== Pseudomonas aeruginosa fimX (FimX) [Q9HUK6] ==

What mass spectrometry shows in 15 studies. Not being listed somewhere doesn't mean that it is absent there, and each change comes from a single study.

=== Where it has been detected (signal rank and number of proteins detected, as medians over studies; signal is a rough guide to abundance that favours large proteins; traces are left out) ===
- cultured cells (Pseudomonas aeruginosa with Pseudomonas phage WCHPA-P1) [rank 540 of 3400 (1 study)]
- cultured cells (Pseudomonas aeruginosa with Pseudomonas phage phiKZ) [rank 920 of 3000 (2 studies, 690 to 1200)]
- cultured cells [rank 980 of 2900 (12 studies, middle half 860 to 1100)]
- pellicle biofilm [rank 1100 of 1800 (1 study)]
- intracellular in epithelial cells (Pseudomonas aeruginosa with Homo sapiens) [rank 2500 of 4200 (1 study)]

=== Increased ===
- nutrient-replete growth vs 48 h nitrogen starvation — Pseudomonas aeruginosa UCBPP-PA14 cells in MOPS minimal medium — 1.6× (n=4)